# Amino acids, acylcarnitines and amines in partially ischemic human right ventricle after infarction

The right ventricle of one human heart was sampled five days after an infarction caused by blockage of the left anterior descending artery. It was regarded as partially ischemic. Tissue was flash frozen within minutes and analysed with a targeted LC-MS/MS panel of amino acids, acylcarnitines and amines.

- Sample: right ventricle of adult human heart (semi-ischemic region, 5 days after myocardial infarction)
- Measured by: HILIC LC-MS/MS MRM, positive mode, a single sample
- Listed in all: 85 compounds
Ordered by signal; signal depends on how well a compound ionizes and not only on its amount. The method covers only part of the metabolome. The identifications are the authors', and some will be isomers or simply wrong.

CAR 2:0; Carnitine; Adenosine; Lysine; Butyrylcarnitine; Betaine; Leucine; Taurine; Proline; Glutamic acid; Alanine; Arginine; Isovalerylcarnitine; Histidine; Phenylalanine; Leucine or Isoleucine; Aspartic acid; Spermine; ADMA; Trimethylamine; Valine; Carnosine; 3-Methyl-2-oxovaleric acid.
N-Acetylglutamine; Acetylcholine; trans-4-Hydroxyproline; Creatine; Phosphocholine; Tryptophan; Glutamine; Norepinephrine; Ornithine; Tyrosine; Methionine sulfoxide; Uridine; Threonine; Homoserine; Asparagine; 2-Methylbutyrylcarnitine; Choline; Propionylcarnitine; Trimethylamine N-oxide; 5-Aminolevulinic acid; Anserine; 3-Aminoisobutyric acid; Isoleucine.
Acetoacetic acid; Cystamine; Cytidine; Pyridoxine; beta-Alanine; Methionine; Cytosine; Riboflavin; NG-Monomethyl-L-arginine; Kynurenic acid; Citrulline; 5-Hydroxyindoleacetic acid; GABA; Glycine; Histamine; cAMP; Serine; Triiodothyronine; 3-Hydroxykynurenine; Thiamine; Cysteamine; Serotonin; 4-Methyl-2-oxovaleric acid.
Purine; Thyroxine; 2-Aminoadipic acid; Epinephrine; Phosphoethanolamine; 3-Methyl-2-oxovaleric acid or 2-Oxoisovaleric acid; Arachidonic acid; Indole-3-propionic acid; Anandamide; Thymidine; Deoxycytidine; 2-Arachidonoylglycerol; Cysteine; Deoxyadenosine; Glycerol; DMGV.

Acetylcarnitine and carnitine lead, and adenosine ranks third. Adenosine is formed from ATP breakdown and released by heart muscle under low oxygen. All samples come from a single heart.